# Chlamydomonas reinhardtii Uncharacterized protein (CHLRE_06g278195v5)

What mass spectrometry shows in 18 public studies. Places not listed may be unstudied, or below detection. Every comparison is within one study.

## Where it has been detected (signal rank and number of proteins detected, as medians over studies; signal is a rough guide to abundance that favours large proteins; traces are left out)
* cultured cells	no. 740 of 2700 (16 studies, middle half 460 to 990)

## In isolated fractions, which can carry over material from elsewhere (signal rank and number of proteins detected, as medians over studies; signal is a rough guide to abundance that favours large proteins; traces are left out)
* chloroplasts, low-density membrane	no. 48 of 210 (1 study)
* chloroplasts, thylakoid membranes	no. 100 of 380 (1 study)
* cultured cells, thylakoids	no. 650 of 2200 (1 study)